Title: Pseudomonas putida bkdAB – Branched-chain alpha-keto acid dehydrogenase complex, beta subunit

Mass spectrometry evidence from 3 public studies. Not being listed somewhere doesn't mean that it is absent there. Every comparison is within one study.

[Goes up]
* acetate vs glucose as sole carbon source, in rhamnolipid-producing Pseudomonas putida JAG1 (KT2440 derivative) cells grown in M9 mineral medium: 1.5× (n=5)

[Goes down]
* CRISPRi PP_0368+PP_0437 vs control strain, in Pseudomonas putida KT2440 CRISPRi strains engineered for isoprenol production: 2.6× (n=3)
* CRISPRi PP_0368+PP_0528+PP_0812 vs control strain, in Pseudomonas putida KT2440 CRISPRi strains engineered for isoprenol production: 2.3× (n=3)
* CRISPRi PP_0368+PP_0751+PP_4189 vs control strain, in Pseudomonas putida KT2440 CRISPRi strains engineered for isoprenol production: 3.8× (n=3)
* CRISPRi PP_0368+PP_0812+PP_0814 vs control strain, in Pseudomonas putida KT2440 CRISPRi strains engineered for isoprenol production: 1.9× (n=3); this study has 9 more such comparisons
* 0.5 uM PQQ vs DMSO, start-phase culture, in Pseudomonas putida KT2440 cells: 3.3× (n=4)
* 50 uM PQQ vs DMSO, start-phase culture, in Pseudomonas putida KT2440 cells: 6.5× (n=4)